Title: Nr2e3 Photoreceptor-specific nuclear receptor, Mus musculus

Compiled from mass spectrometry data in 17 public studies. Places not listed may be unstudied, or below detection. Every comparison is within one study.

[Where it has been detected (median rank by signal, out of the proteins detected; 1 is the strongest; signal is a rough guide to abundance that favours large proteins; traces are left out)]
  pelvis — rank 1500 of 6100 (1 study)
  rod photoreceptors — rank 620 of 1100 (1 study)
  neural retina — rank 1500 of 6200 (2 studies, 960 to 2100)
  femur — rank 1500 of 6200 (1 study)
  forearm bone — rank 1800 of 6400 (1 study)
  retina — rank 1600 of 4500 (10 studies, middle half 1400 to 1700)

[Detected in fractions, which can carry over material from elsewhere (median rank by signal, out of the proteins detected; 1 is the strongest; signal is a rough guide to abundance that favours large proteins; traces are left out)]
  retina outer nuclear layer, outer nuclear layer — rank 590 of 3200 (1 study)

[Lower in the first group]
  rd10 (vehicle-treated) vs normal C57BL/6J — neural retina of mice at postnatal day 18 — 1.6-fold (n=4)
  AdipoR1 knockout vs wild type — neural retina of mice — 1.8-fold (n=6)
  Rho P23H/WT retinitis pigmentosa model vs wild type — retinas of adult C57BL/6J mice — 1.6-fold (n=8)

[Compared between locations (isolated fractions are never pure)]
  outer nuclear layer vs photoreceptor segments, in control mice — Mus musculus — 2.8-fold higher (n=6)